== Arabidopsis thaliana PER15 Peroxidase 15 ==

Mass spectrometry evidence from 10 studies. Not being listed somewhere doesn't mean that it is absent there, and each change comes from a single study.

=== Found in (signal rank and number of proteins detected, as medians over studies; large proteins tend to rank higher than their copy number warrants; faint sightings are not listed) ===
  seedling — no. 3200 of 5800 (3 studies, 2200 to 3900)
  whole plant — no. 3700 of 7600 (2 studies, 3300 to 4000)
  root — no. 3100 of 4800 (3 studies, 2200 to 4700)

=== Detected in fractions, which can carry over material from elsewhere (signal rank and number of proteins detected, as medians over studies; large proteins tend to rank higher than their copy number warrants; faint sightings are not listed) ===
  leaf, soluble fraction — no. 120 of 790 (1 study)

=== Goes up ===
  seedlings of Arabidopsis thaliana Col-0 | 150 mM NaCl for 2 days vs untreated, in Col-0 | 1.5x (n=3)
  12-day-old Arabidopsis thaliana seedlings | snap33-1 mutant vs wild type | 1.6x (n=3)
  Arabidopsis thaliana Col-0 plants | nitrogen starvation vs control with nitrogen | 14x (n=4)
  Arabidopsis thaliana plants | nitrogen starvation vs control with nitrogen, in atg5 knockout | 10x (n=4)
  Arabidopsis thaliana plants | nitrogen starvation vs control with nitrogen, in atg7 knockout | 15x (n=4)
  Arabidopsis thaliana plants | nitrogen starvation vs control with nitrogen, in atg8 nine-gene mutant | 18x (n=4)

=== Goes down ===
  Arabidopsis thaliana plants | carbon starvation vs control with carbon, in atg7 knockout | 1.7x (n=4)